MPI (Mannose-6-phosphate isomerase), Bos taurus [Q3SZI0]

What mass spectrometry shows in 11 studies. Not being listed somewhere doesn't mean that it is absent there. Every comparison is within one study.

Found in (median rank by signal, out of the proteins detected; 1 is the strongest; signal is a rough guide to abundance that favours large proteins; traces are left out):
submandibular gland  rank 490 of 3100 (1 study)
sperm  rank 400 of 1700 (3 studies, 320 to 430)
skeletal muscle  rank 380 of 940 (1 study)
vitreous humor  rank 580 of 1200 (1 study)
anterior pituitary  rank 1100 of 3800 (1 study)
kidney  rank 1700 of 5200 (1 study)
arcuate nucleus  rank 1800 of 4300 (1 study)
rumen epithelium  rank 1600 of 3000 (1 study)
cumulus cells  rank 1300 of 2100 (1 study)

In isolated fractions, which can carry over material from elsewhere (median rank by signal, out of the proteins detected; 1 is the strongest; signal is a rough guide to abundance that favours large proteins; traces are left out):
seminal plasma, extracellular vesicles  rank 350 of 1800 (1 study)